TGGT1_248480 – Ribosomal protein RPS9 in Toxoplasma gondii

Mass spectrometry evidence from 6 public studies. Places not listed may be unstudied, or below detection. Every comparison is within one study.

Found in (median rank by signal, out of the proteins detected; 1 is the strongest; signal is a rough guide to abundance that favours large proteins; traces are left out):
tachyzoites	no. 99 of 4400 (3 studies, 88 to 440)
cultured cells	no. 150 of 2600 (1 study)

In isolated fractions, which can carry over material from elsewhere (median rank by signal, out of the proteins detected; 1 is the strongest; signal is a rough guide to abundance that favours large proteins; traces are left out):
tachyzoites, cytoskeleton	no. 120 of 980 (1 study)

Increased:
Toxoplasma gondii infection vs uninfected [cultured human cells]: quantified only in infected (n=6)